# B2RDX5 (threonine--tRNA ligase), Homo sapiens

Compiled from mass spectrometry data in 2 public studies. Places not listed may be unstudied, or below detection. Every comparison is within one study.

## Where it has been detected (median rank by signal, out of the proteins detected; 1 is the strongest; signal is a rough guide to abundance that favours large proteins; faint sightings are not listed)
meningioma — no. 1000 of 2100 (1 study)
meninges — no. 1100 of 2400 (1 study)

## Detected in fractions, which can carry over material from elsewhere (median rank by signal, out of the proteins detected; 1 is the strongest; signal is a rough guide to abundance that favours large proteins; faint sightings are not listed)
induced pluripotent stem cells, culture medium — no. 280 of 1600 (1 study)